NDUFAF4 (NADH dehydrogenase [ubiquinone] 1 alpha subcomplex assembly factor 4) in Sus scrofa [F1RY01]

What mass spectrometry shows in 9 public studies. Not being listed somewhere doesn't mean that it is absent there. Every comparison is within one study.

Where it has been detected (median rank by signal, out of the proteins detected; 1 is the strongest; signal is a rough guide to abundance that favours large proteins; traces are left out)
* left ventricle: no. 1300 of 5000 (1 study)
* right ventricle: no. 1400 of 5000 (1 study)
* left atrium: no. 1500 of 5200 (1 study)
* right atrium: no. 1500 of 5200 (1 study)
* anterior pituitary cells: no. 1900 of 6400 (1 study)
* heart left ventricle: no. 1400 of 3500 (1 study)
* pancreatic ductal organoids: no. 3300 of 8300 (1 study)
* caudate nucleus: no. 2800 of 5100 (1 study)
* cecum: no. 2300 of 3500 (1 study)
* cerebral cortex: no. 2700 of 4600 (1 study)
* longissimus dorsi muscle: no. 3400 of 5100 (1 study)
* liver: no. 3700 of 5600 (1 study)
* pancreas: no. 4800 of 6900 (1 study)